Pleurotus ostreatus PLEOSDRAFT_1097157 – PKS_ER domain-containing protein [A0A067NNA2]

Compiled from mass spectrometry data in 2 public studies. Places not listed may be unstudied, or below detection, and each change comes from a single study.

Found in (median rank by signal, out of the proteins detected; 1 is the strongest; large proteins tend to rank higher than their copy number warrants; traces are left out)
- cultured cells  #440 of 3500 (2 studies, 170 to 720)

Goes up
- xylose only vs glucose only as carbon source, in Pleurotus ostreatus mycelium grown in submerged culture: 2.8-fold (n=2)
- 30% glucose/70% xylose vs glucose only as carbon source, in Pleurotus ostreatus mycelium grown in submerged culture: 1.9-fold (n=2)